Title: SYNJ2BP – PDZ domain-containing protein in Gallus gallus

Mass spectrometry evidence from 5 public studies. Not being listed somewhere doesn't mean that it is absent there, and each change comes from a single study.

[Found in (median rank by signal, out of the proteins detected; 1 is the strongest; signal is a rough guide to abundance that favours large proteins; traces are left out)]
- bursa of Fabricius (Gallus gallus with Reticuloendotheliosis virus) | rank 2600 of 5600 (1 study)
- DT40 cells | rank 3600 of 6100 (1 study)
- midbrain | rank 3500 of 5800 (1 study)

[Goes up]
- chondrogenic micromass cultures from chicken embryonic limb bud chondroprogenitor cells | day 15 vs day 1 of chondrogenic culture | 2.2x (n=3)

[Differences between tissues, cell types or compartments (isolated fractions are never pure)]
- Gallus gallus embryo cells | migrasomes (collagen) vs cell body | 2.2x lower (n=3)
- Gallus gallus embryo cells | migrasomes (trypsin) vs cell body | 2.6x lower (n=2)